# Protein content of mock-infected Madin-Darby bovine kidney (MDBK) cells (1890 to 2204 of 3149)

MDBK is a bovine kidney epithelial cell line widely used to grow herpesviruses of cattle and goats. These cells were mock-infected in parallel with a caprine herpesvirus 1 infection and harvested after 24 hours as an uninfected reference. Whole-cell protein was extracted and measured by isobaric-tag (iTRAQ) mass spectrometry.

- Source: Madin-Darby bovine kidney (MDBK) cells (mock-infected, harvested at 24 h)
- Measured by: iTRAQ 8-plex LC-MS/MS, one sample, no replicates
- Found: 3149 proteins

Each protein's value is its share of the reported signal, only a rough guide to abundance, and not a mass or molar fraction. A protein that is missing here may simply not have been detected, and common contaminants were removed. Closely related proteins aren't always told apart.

| gene | protein id | name | share (ppm) |
| --- | --- | --- | --- |
| RAB14 | Q3ZBG1 | RAB14 protein | 96 |
| CDC123 | Q2YDG3 | Translation initiation factor eIF2 assembly protein | 96 |
| FIS1 | Q3T0I5 | Mitochondrial fission 1 protein | 96 |
| SQRDL | Q3MHW4 | SQRDL protein | 96 |
| SPCS2 | E1BEI2 | Signal peptidase complex subunit 2 | 96 |
| GPX7 | A6QLY2 | Glutathione peroxidase 7 | 96 |
| MICAL3 | G3MWR8 | [F-actin]-monooxygenase MICAL3 | 96 |
| DYNLRB1 | Q3T140 | Dynein light chain roadblock-type 1 | 96 |
| MRPL40 | F1N1R3 | Mitochondrial ribosomal protein L40 | 95 |
| AKT1 | Q01314 | RAC-alpha serine/threonine-protein kinase | 95 |
| ATP11A | F1N0J3 | Phospholipid-transporting ATPase | 95 |
| HNRNPLL | F1N7G0 | Heterogeneous nuclear ribonucleoprotein L like | 95 |
| UBA6 | A4FV03 | UBA6 protein | 95 |
| EIF2B5 | E1BPB3 | Eukaryotic translation initiation factor 2B subunit epsilon | 95 |
| PAIP2 | Q3ZC67 | Polyadenylate-binding protein-interacting protein 2 | 95 |
| SPTLC2 | A5PKM3 | SPTLC2 protein | 95 |
| SEPHS1 | Q0VC82 | Selenide, water dikinase 1 | 95 |
| TMED4 | A4FV10 | TMED4 protein | 94 |
| TRIM5 | Q27U16 | TRIM | 94 |
| MDC1 | E1BI26 | Mediator of DNA damage checkpoint 1 | 94 |
| NDUFS4 | Q02375 | NADH dehydrogenase [ubiquinone] iron-sulfur protein 4, mitochondrial | 94 |
| TUBB2A | E1BJB1 | Tubulin beta chain | 94 |
| USP15 | Q2HJE4 | Ubiquitin carboxyl-terminal hydrolase 15 | 94 |
| SRPRB | F1MLG1 | SRP receptor beta subunit | 94 |
| GTF2I | A7MB80 | General transcription factor II-I | 94 |
| SLFN11 | E1B9R8 | Uncharacterized protein | 94 |
| GATAD2B | E1BDU9 | GATA zinc finger domain containing 2B | 94 |
| NOL10 | E1BKR4 | Nucleolar protein 10 | 94 |
| SNX17 | Q5EA77 | Sorting nexin-17 | 94 |
| ILKAP | Q0IIF0 | Integrin-linked kinase-associated serine/threonine phosphatase 2C | 94 |
| STX6 | A2VE18 | STX6 protein | 93 |
| NUP43 | A3KMW1 | NUP43 protein | 93 |
| eIF4GI | Q6EVI2 | eIF4GI protein | 93 |
| ALDOC | Q3ZBY4 | Fructose-bisphosphate aldolase | 93 |
| CLPB | Q5E9N5 | Mitochondrial disaggregase | 93 |
| EIF1AD | Q58CY2 | Probable RNA-binding protein EIF1AD | 93 |
| CHD1 | F1MGF2 | Chromodomain helicase DNA binding protein 1 | 93 |
| NDUFB11 | Q8HXG5 | NADH dehydrogenase [ubiquinone] 1 beta subcomplex subunit 11, mitochondrial | 93 |
| BCKDHA | F1N5F2 | 2-oxoisovalerate dehydrogenase subunit alpha | 93 |
| SPR | A0A140T8B1 | Sepiapterin reductase | 93 |
| GPHN | F1MQ57 | Gephyrin | 92 |
| CDH2 | P19534 | Cadherin-2 | 92 |
| SCCPDH | F1MX05 | Saccharopine dehydrogenase-like oxidoreductase | 92 |
| F1MK38 | F1MK38 | Uncharacterized protein | 92 |
| SYNPO | E1BA93 | Synaptopodin | 92 |
| F1MNQ4 | F1MNQ4 | Superoxide dismutase | 92 |
| GPSM1 | G3N266 | G protein signaling modulator 1 | 92 |
| METAP1 | A6QLA4 | Methionine aminopeptidase 1 | 92 |
| CDC42 | B6VAP7 | CDC42 protein | 92 |
| PELO | A0A140T849 | Protein pelota homolog | 91 |
| NAMPT | F1MJ80 | Nicotinamide phosphoribosyltransferase | 91 |
| PGP | Q2T9S4 | Glycerol-3-phosphate phosphatase | 91 |
| TRANK1 | G3MYJ1 | Tetratricopeptide repeat and ankyrin repeat containing 1 | 91 |
| PUM3 | A2VDN9 | KIAA0020 protein | 91 |
| AAMP | Q3SZK1 | Angio-associated migratory cell protein | 91 |
| SLC25A22 | Q08DK4 | Mitochondrial glutamate carrier 1 | 90 |
| TPP1 | F1MK08 | Tripeptidyl-peptidase 1 | 90 |
| IGFBP2 | P13384 | Insulin-like growth factor-binding protein 2 | 90 |
| NLRX1 | A7MB19 | NLRX1 protein | 90 |
| EIF2B4 | F1MMQ5 | Translation initiation factor eIF-2B subunit delta | 90 |
| CDC37L1 | A6H754 | Hsp90 co-chaperone Cdc37-like 1 | 90 |
| ARMC1 | Q3ZBE1 | Armadillo repeat-containing protein 1 | 90 |
| RPRD2 | G3MX56 | Regulation of nuclear pre-mRNA domain containing 2 | 90 |
| FAM114A1 | E1BFB9 | Protein FAM114A2 | 90 |
| HIP1R | F1MUI0 | Huntingtin interacting protein 1 related | 89 |
| NDUFV2 | P04394 | NADH dehydrogenase [ubiquinone] flavoprotein 2, mitochondrial | 89 |
| Q1LZF3 | Q1LZF3 | UPF0449 protein C19orf25 homolog | 89 |
| SEC24A | A6QNT8 | Protein transport protein Sec24A | 89 |
| GFM2 | A6QNM2 | Ribosome-releasing factor 2, mitochondrial | 89 |
| VAT1 | F1MUP9 | Vesicle amine transport 1 | 89 |
| PSMF1 | Q3SX30 | Proteasome inhibitor PI31 subunit | 89 |
| UBE2K | P61085 | Ubiquitin-conjugating enzyme E2 K | 89 |
| FKBP15 | F1MNV8 | Peptidylprolyl isomerase | 88 |
| CERS6 | E1BP45 | Ceramide synthase 6 | 88 |
| SZRD1 | Q2KI04 | SUZ RNA-binding domain-containing | 88 |
| SAR1B | Q3T0T7 | Small COPII coat GTPase SAR1B | 88 |
| HTT | E1B8E7 | Huntingtin | 88 |
| TPX2 | A6H6Z7 | Targeting protein for Xklp2 | 88 |
| EYA3 | F1MGK4 | Eyes absent homolog | 88 |
| ATP2B4 | D3K0R6 | Plasma membrane calcium-transporting ATPase 4 | 88 |
| H2BC15 | Q32L48 | Histone H2B type 1-N | 88 |
| SLC38A1 | F1MTX9 | Solute carrier family 38 member 1 | 88 |
| PURA | E1BMW9 | Purine rich element binding protein A | 88 |
| EFL1 | E1BH79 | Elongation factor like GTPase 1 | 88 |
| PAX8 | F1MLH9 | Paired box 8 | 87 |
| SLC25A11 | P22292 | Mitochondrial 2-oxoglutarate/malate carrier protein | 87 |
| TSC22D2 | E1BCC2 | TSC22 domain family member 2 | 87 |
| PLIN3 | Q3SX32 | Perilipin | 87 |
| DAP3 | A6QQP1 | DAP3 protein | 87 |
| C1QBP | Q3T0B6 | Complement component 1 Q subcomponent-binding protein, mitochondrial | 87 |
| PUS7 | G3N0P5 | Pseudouridylate synthase 7 homolog | 86 |
| IRGQ | E1BIC8 | Immunity related GTPase Q | 86 |
| RABGGTA | Q5EA80 | Geranylgeranyl transferase type-2 subunit alpha | 86 |
| MAP7 | A6QNZ5 | MGC151537 protein | 86 |
| UBE2S | Q1RML1 | Ubiquitin-conjugating enzyme E2 S | 86 |
| SMARCD2 | E1BJD1 | SWI/SNF-related matrix-associated actin-dependent regulator of chromatin subfamily D member 2 | 86 |
| LLGL1 | A1A4K4 | Lethal giant larvae homolog 1 (Drosophila) | 86 |
| C14H8orf33 | G5E508 | Chromosome 8 open reading frame 33 | 86 |
| F6R352 | F6R352 | Uncharacterized protein | 86 |
| MTOR | E1BFB4 | Serine/threonine-protein kinase mTOR | 86 |
| TIA1 | Q0VBZ6 | TIA1 cytotoxic granule-associated RNA binding protein | 85 |
| ND2 | A0A0S1S2N1 | NADH-ubiquinone oxidoreductase chain 2 | 85 |
| MRPL30 | A0A140T852 | 39S ribosomal protein L30, mitochondrial | 85 |
| ARHGAP35 | E1B801 | Rho GTPase activating protein 35 | 85 |
| PALLD | F1MJW5 | Palladin, cytoskeletal associated protein | 85 |
| DDX49 | A1L507 | DEAD (Asp-Glu-Ala-Asp) box polypeptide 49 | 85 |
| THEX1 | A7E3P7 | Histone mRNA 3' end-specific exonuclease | 85 |
| RBM15B | F6RM04 | Putative RNA-binding protein 15B | 85 |
| MRPL46 | F1N499 | 39S ribosomal protein L46, mitochondrial | 85 |
| NAP1L1 | A6H767 | Nucleosome assembly protein 1-like 1 | 85 |
| TOR1AIP1 | F1N4E5 | Torsin-1A-interacting protein 1 | 85 |
| TRAPPC5 | F1MSD6 | Trafficking protein particle complex subunit 5 | 85 |
| DCAF1 | E1BDV4 | DDB1 and CUL4 associated factor 1 | 85 |
| SACS | F1N4J2 | Sacsin molecular chaperone | 84 |
| ATP5MJ | P14790 | ATP synthase F(0) complex subunit j, mitochondrial | 84 |
| MET | Q769I5 | Hepatocyte growth factor receptor | 84 |
| CFDP1 | Q8HXY9 | Craniofacial development protein 1 | 84 |
| BCL7B | Q3T0A6 | B-cell CLL/lymphoma 7 protein family member B | 84 |
| SEC24B | E1BPR4 | SEC24 homolog B, COPII coat complex component | 84 |
| UBXN7 | F1MUA8 | UBX domain-containing protein 7 | 84 |
| PUS1 | E1BDL3 | tRNA pseudouridine synthase | 84 |
| RRP8 | E1BJI1 | Ribosomal RNA processing 8 | 84 |
| PIP4K2A | F1MHR4 | Phosphatidylinositol-5-phosphate 4-kinase type 2 alpha | 84 |
| CD47 | F1MUL0 | Leukocyte surface antigen CD47 | 84 |
| NR2C2AP | Q58DU8 | Nuclear receptor 2C2-associated protein | 84 |
| C8H9orf64 | F1MEP1 | Queuosine salvage protein | 84 |
| OSBPL9 | F6Q615 | Oxysterol-binding protein | 83 |
| CETN2 | Q2TBN3 | Centrin-2 | 83 |
| PUM1 | E1BE82 | Pumilio RNA binding family member 1 | 83 |
| KGD4 | P82908 | Alpha-ketoglutarate dehydrogenase component 4 | 83 |
| FLOT2 | A6QLR4 | Flotillin-2 | 83 |
| G3MYV5 | G3MYV5 | Uncharacterized protein | 83 |
| MUT | Q0III1 | Methylmalonyl Coenzyme A mutase | 83 |
| PPP2CA | P67774 | Serine/threonine-protein phosphatase 2A catalytic subunit alpha isoform | 83 |
| CUX1 | F1N693 | Homeobox protein cut-like | 83 |
| ACYP1 | P41500 | Acylphosphatase-1 | 83 |
| RBM15 | E1BFX6 | RNA binding motif protein 15 | 83 |
| FIP1L1 | E1BKM0 | Factor interacting with PAPOLA and CPSF1 | 83 |
| AASDHPPT | F1MS62 | Uncharacterized protein | 83 |
| FAM114A2 | F1N189 | Family with sequence similarity 114 member A2 | 83 |
| PCYT1A | Q2KIR5 | PCYT1A protein | 82 |
| NDUFA2 | Q02370 | NADH dehydrogenase [ubiquinone] 1 alpha subcomplex subunit 2 | 82 |
| PI4K2A | A6QLN5 | PI4K2A protein | 82 |
| DPM1 | C7FFR6 | Dolichol-phosphate mannosyltransferase subunit 1 | 82 |
| ALDH5A1 | E1BDP3 | Aldehyde dehydrogenase 5 family member A1 | 82 |
| ZCCHC11 | F1MCY7 | Zinc finger CCHC-type containing 11 | 82 |
| DCTPP1 | F1N4R4 | dCTP pyrophosphatase 1 | 82 |
| OGT | A5D7G1 | O-linked N-acetylglucosamine (GlcNAc) transferase | 82 |
| SEC14L1 | A7MBE2 | SEC14 like lipid binding 1 | 82 |
| DR1 | Q2KJ19 | Down-regulator of transcription 1 | 82 |
| COPS7A | F6QE33 | COP9 signalosome subunit 7A | 82 |
| BRIX1 | Q3SZZ0 | Ribosome biogenesis protein BRX1 homolog | 81 |
| CDC42EP1 | Q17QW1 | Cdc42 effector protein 1 | 81 |
| TMEM214 | A4FV45 | Transmembrane protein 214 | 81 |
| MLEC | A6H797 | MLEC protein | 81 |
| SIN3A | F1MTR3 | SIN3 transcription regulator family member A | 81 |
| UTP20 | E1BGE2 | UTP20, small subunit processome component | 81 |
| DIP2B | F1MLE1 | Disco interacting protein 2 homolog B | 81 |
| SPC25 | Q3ZBK3 | Kinetochore protein Spc25 | 81 |
| PPIF | P30404 | Peptidyl-prolyl cis-trans isomerase F, mitochondrial | 81 |
| GSTO1 | F1MKB7 | Uncharacterized protein | 81 |
| TXLNG | G3X6A9 | Taxilin gamma | 81 |
| FEN1 | Q58DH8 | Flap endonuclease 1 | 81 |
| MRPS22 | G3N3U9 | 28S ribosomal protein S22, mitochondrial | 80 |
| CDK12 | G5E518 | Cyclin-dependent kinase 12 | 80 |
| RAD23A | A3KMV2 | UV excision repair protein RAD23 homolog A | 80 |
| THOC2 | F1N153 | THO complex subunit 2 | 80 |
| KNTC1 | E1BBQ0 | Kinetochore associated 1 | 80 |
| CHMP3 | Q58CS7 | Charged multivesicular body protein 3 | 80 |
| H1-0 | Q0IIJ2 | Histone H1.0 | 80 |
| DRG1 | Q3MHP5 | Developmentally-regulated GTP-binding protein 1 | 80 |
| UBA5 | A7MAZ3 | Ubiquitin-like modifier-activating enzyme 5 | 79 |
| WDHD1 | E1B7F5 | WD repeat and HMG-box DNA binding protein 1 | 79 |
| SFXN3 | A6QP55 | Sideroflexin-3 | 79 |
| EIF2B2 | Q5E9B4 | Translation initiation factor eIF2B subunit beta | 79 |
| SPAG5 | E1BJ22 | Sperm-associated antigen 5 | 79 |
| LANCL1 | F1MVX2 | Glutathione S-transferase LANCL1 | 79 |
| KIFC1 | A7MBA1 | Kinesin-like protein | 79 |
| ATAD1 | Z4YH78 | ATPase family AAA domain-containing protein 1 | 79 |
| GTF2F2 | Q2T9L9 | General transcription factor IIF subunit 2 | 79 |
| ABCB7 | E1BPL3 | ATP binding cassette subfamily B member 7 | 78 |
| PPFIA1 | E1BBK8 | Uncharacterized protein | 78 |
| COL11A1 | F1N0K0 | Collagen alpha-1(XI) chain | 78 |
| ADRM1 | A1L5A6 | Proteasomal ubiquitin receptor ADRM1 | 77 |
| NECAP1 | Q3T093 | Adaptin ear-binding coat-associated protein 1 | 77 |
| CSNK1D | P35508 | Casein kinase I isoform delta | 77 |
| DYNC1I2 | Q0III3 | Cytoplasmic dynein 1 intermediate chain 2 | 77 |
| GNS | F1MXZ0 | N-acetylglucosamine-6-sulfatase | 77 |
| GAK | F1MIB2 | Cyclin G associated kinase | 77 |
| VPS33B | Q2HJ18 | Vacuolar protein sorting-associated protein 33B | 77 |
| DBR1 | A5PJS3 | DBR1 protein | 77 |
| HDHD2 | Q3ZCH9 | Haloacid dehalogenase-like hydrolase domain-containing protein 2 | 77 |
| PPP4R3A | F6R1L1 | Protein phosphatase 4 regulatory subunit 3A | 77 |
| SNX1 | F1N399 | Sorting nexin-1 | 77 |
| PSMA2 | Q3T0Y5 | Proteasome subunit alpha type-2 | 77 |
| AKAP1 | E1BMU6 | A-kinase anchoring protein 1 | 76 |
| SCO2 | A6H784 | Protein SCO2 homolog, mitochondrial | 76 |
| PTCD3 | Q2KI62 | Small ribosomal subunit protein mS39 | 76 |
| TK1 | A5D7R8 | Thymidine kinase, cytosolic | 76 |
| NCKAP1 | F1MPZ9 | NCK associated protein 1 | 76 |
| SNX6 | A5D9F7 | Sorting nexin 6 | 76 |
| SYNE1 | F1MGT1 | Spectrin repeat containing nuclear envelope protein 1 | 76 |
| NEK9 | F1MM88 | NIMA related kinase 9 | 76 |
| HMGN4 | Q2YDK4 | High mobility group nucleosome-binding domain-containing protein 4 | 76 |
| CRNKL1 | F1MZT2 | Crooked neck pre-mRNA splicing factor 1 | 76 |
| SCARB1 | O18824 | Scavenger receptor class B member 1 | 76 |
| FOCAD | F1MQ56 | Focadhesin | 76 |
| HDAC7 | F1N616 | Histone deacetylase | 76 |
| PON2 | Q58DS7 | Serum paraoxonase/arylesterase 2 | 75 |
| DHX30 | F1N0J0 | Putative ATP-dependent RNA helicase DHX30 | 75 |
| PALM | F1N3Q4 | Paralemmin | 75 |
| VPS4A | G3X8E2 | Uncharacterized protein | 75 |
| WTAP | F1MN80 | Pre-mRNA-splicing regulator WTAP isoform 2 | 75 |
| AKAP8 | A7MB37 | AKAP8 protein | 75 |
| RPP30 | F1MDQ8 | Ribonuclease P protein subunit p30 | 75 |
| BYSL | Q5E9N0 | Bystin | 75 |
| HSPBP1 | Q2KJ77 | HSPA (Heat shock 70kDa) binding protein, cytoplasmic cochaperone 1 | 75 |
| RNPS1 | A6QR16 | RNA-binding protein with serine-rich domain 1 | 75 |
| ARHGAP18 | F1MJH8 | Rho GTPase activating protein 18 | 75 |
| CXADR | Q8WMV3 | Coxsackievirus and adenovirus receptor homolog | 75 |
| PMEPA1 | Q08DR1 | Prostate transmembrane protein, androgen induced 1 | 75 |
| UBE2Q1 | E1BIE5 | Ubiquitin conjugating enzyme E2 Q1 | 74 |
| SEPTIN10 | Q2KJB1 | Septin-10 | 74 |
| TAF15 | E1BGX1 | TATA-box binding protein associated factor 15 | 74 |
| TMA16 | F1MUI3 | Translation machinery-associated protein 16 | 74 |
| SNU13 | Q3B8S0 | NHP2-like protein 1 | 74 |
| RFC2 | Q05B83 | Replication factor C subunit 2 | 74 |
| SMARCE1 | A5PKF6 | SMARCE1 protein | 74 |
| MAPK14 | A6QLR9 | Mitogen-activated protein kinase | 74 |
| EPB41L3 | E1B7S3 | Erythrocyte membrane protein band 4.1 like 3 | 74 |
| CACYBP | Q3T168 | Calcyclin-binding protein | 74 |
| GOLPH3 | Q1RMW9 | Golgi phosphoprotein 3 | 73 |
| AKAP9 | F1MXF5 | A-kinase anchoring protein 9 | 73 |
| ESD | Q08E20 | S-formylglutathione hydrolase | 73 |
| TMX4 | A6H732 | TMX4 protein | 73 |
| ANKRD40 | A6QQP9 | ANKRD40 protein | 73 |
| YME1L1 | A6QR12 | YME1 like 1 ATPase | 73 |
| BLMH | E1BL29 | Bleomycin hydrolase | 73 |
| RAB9A | Q08DW1 | RAB9A, member RAS oncogene family | 73 |
| GALT | Q58CX1 | Galactose-1-phosphate uridylyltransferase | 73 |
| SLC16A3 | F1MXZ2 | Solute carrier family 16 member 3 | 73 |
| UAP1 | F1MJP7 | UDP-N-acetylglucosamine pyrophosphorylase 1 | 73 |
| SNX4 | A1A4L0 | Sorting nexin-4 | 73 |
| FAR2 | Q0P5J1 | Fatty acyl-CoA reductase 2 | 73 |
| EML3 | A6QLB5 | EML3 protein | 73 |
| MRPL45 | F1MEP0 | 39S ribosomal protein L45, mitochondrial | 73 |
| AMPD3 | E1BA23 | AMP deaminase | 72 |
| CASP6 | G3X702 | Caspase-6 | 72 |
| SF3A2 | A5PJN8 | Splicing factor 3A subunit 2 | 72 |
| NECTIN2 | Q17QC7 | Nectin cell adhesion molecule 2 | 72 |
| INTS13 | Q2KIB1 | Chromosome 12 open reading frame 11 ortholog | 72 |
| CKAP2 | A5D7U0 | Cytoskeleton-associated protein 2 | 72 |
| SIPA1L1 | F1MXV4 | Signal induced proliferation associated 1 like 1 | 72 |
| SKA3 | A8PUI7 | SKA complex subunit 3 | 72 |
| PIP4K2C | Q0P5F7 | Phosphatidylinositol 5-phosphate 4-kinase type-2 gamma | 72 |
| MRPS2 | P82923 | Small ribosomal subunit protein uS2m | 72 |
| SLAIN2 | Q3MHV6 | SLAIN motif-containing protein 2 | 72 |
| ITCH | A2VE03 | E3 ubiquitin-protein ligase | 72 |
| CSNK2A2 | P20427 | Casein kinase II subunit alpha' | 72 |
| CEBPZ | A3KN18 | CEBPZ protein | 72 |
| POLR2B | A5PJW8 | DNA-directed RNA polymerase II subunit RPB2 | 71 |
| HMGN2 | F2Z4H2 | Non-histone chromosomal protein HMG-17 | 71 |
| U2SURP | F1MHP1 | U2 snRNP associated SURP domain containing | 71 |
| TLE1 | F1MH28 | Transducin like enhancer of split 1 | 71 |
| TRMT6 | Q2T9V5 | tRNA (adenine(58)-N(1))-methyltransferase non-catalytic subunit TRM6 | 71 |
| BPNT2 | Q2KJ53 | Golgi-resident adenosine 3',5'-bisphosphate 3'-phosphatase | 71 |
| BRI3BP | A5PJF5 | BRI3 binding protein | 71 |
| TBRG4 | Q3SZK4 | FAST kinase domain-containing protein 4 | 71 |
| XRCC6 | F1MMD5 | X-ray repair cross complementing 6 | 71 |
| ALCAM | F1MHN8 | CD166 antigen | 71 |
| LOC101904477 | E1BA19 | ZW10 interactor | 71 |
| ECH1 | Q3T172 | ECH1 protein | 71 |
| SLC25A46 | H7BWW1 | Solute carrier family 25 member 46 | 71 |
| KCNAB2 | Q27955 | Voltage-gated potassium channel subunit beta-2 | 71 |
| GOLM2 | A2VE10 | Protein GOLM2 | 71 |
| STAT3 | F1MX38 | Signal transducer and activator of transcription | 71 |
| LIMS1 | A4FV50 | LIM and senescent cell antigen-like-containing domain protein | 71 |
| UBA3 | Q0P5I7 | Ubiquitin-like modifier-activating enzyme 3 | 71 |
| EEFSEC | A3KN48 | EEFSEC protein | 70 |
| KIF2A | F1N034 | Kinesin-like protein | 70 |
| TATDN1 | Q148G4 | Deoxyribonuclease TATDN1 | 70 |
| BLOC1S3 | A5PJP1 | Biogenesis of lysosome-related organelles complex 1 subunit 3 | 70 |
| LOC132345191 | G3MXE1 | ATP synthase F(0) complex subunit e, mitochondrial | 70 |
| RSRC2 | A6QLS2 | Arginine/serine-rich coiled-coil protein 2 | 70 |
| ADGRE5 | F1MCN3 | Adhesion G protein-coupled receptor E5 | 70 |
| IMP4 | Q0VD01 | U3 small nucleolar ribonucleoprotein protein IMP4 | 70 |
| FDXR | P08165 | NADPH:adrenodoxin oxidoreductase, mitochondrial | 70 |
| RANBP3 | Q24K04 | RAN binding protein 3 | 70 |
| CNPY2 | Q1LZ72 | Canopy 2 homolog (Zebrafish) | 70 |
| EPS15 | A5D7I1 | EPS15 protein | 70 |
| ACSL5 | Q1LZF6 | Acyl-CoA synthetase long-chain family member 5 | 70 |
| HIST2H2AB | E1BH22 | Histone H2A | 70 |
| PPP1R18 | Q08DC3 | KIAA1949 | 70 |
| DDX25 | F1MSI6 | ATP-dependent RNA helicase DDX25 | 70 |
| CNOT9 | A7MB47 | CCR4-NOT transcription complex subunit 9 | 69 |
| LRRC41 | Q29RR1 | Leucine-rich repeat-containing protein 41 | 69 |
| ENDOD1 | A7YY77 | ENDOD1 protein | 69 |
| MPZL1 | Q32PI9 | Myelin protein zero-like protein 1 | 69 |
| COG5 | F1N1T8 | Conserved oligomeric Golgi complex subunit 5 | 69 |
| AVEN | E1BMD5 | Apoptosis and caspase activation inhibitor | 69 |
| PPP3CA | P48452 | Protein phosphatase 3 catalytic subunit alpha | 69 |
| STRBP | Q08E27 | Spermatid perinuclear RNA-binding protein | 69 |
| VPS45 | A4FUX9 | VPS45 protein | 69 |
| G3MWH4 | G3MWH4 | Core Histone H2A/H2B/H3 domain-containing protein | 69 |
| HSPA13 | Q2TBX4 | Heat shock 70 kDa protein 13 | 69 |
| ARL8A | G3X6L5 | ADP ribosylation factor like GTPase 8A | 69 |
| SH2D4A | E1BBL1 | SH2 domain containing 4A | 69 |
| RABAC1 | Q1RMH4 | Prenylated Rab acceptor protein 1 | 69 |
| MCU | F1MDL6 | Mitochondrial calcium uniporter | 69 |
| SRSF5 | A6H7B7 | SFRS5 protein | 69 |
| BLOC1S5 | F6R621 | Biogenesis of lysosome-related organelles complex 1 subunit 5 | 69 |
| LOC107131189 | G3N0A9 | Uncharacterized protein | 69 |
| MAVS | F1MU42 | Mitochondrial antiviral signaling protein | 68 |
| PLCB3 | E1BHX7 | Phosphoinositide phospholipase C | 68 |
| NAA35 | F1MJT0 | N(alpha)-acetyltransferase 35, NatC auxiliary subunit | 68 |